## TSC22D2 (TSC22 domain family member 2) in Bos taurus [E1BCC2]

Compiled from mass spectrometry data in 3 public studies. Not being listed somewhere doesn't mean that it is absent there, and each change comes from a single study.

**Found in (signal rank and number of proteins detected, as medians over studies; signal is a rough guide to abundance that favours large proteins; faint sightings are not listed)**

  myoblasts	#1000 of 4800 (1 study)
  granulosa cells	#1700 of 4100 (1 study)
  MDBK cells (Bos taurus with Caprine alphaherpesvirus 1)	#2000 of 3100 (1 study)
  MDBK cells	#2000 of 3100 (1 study)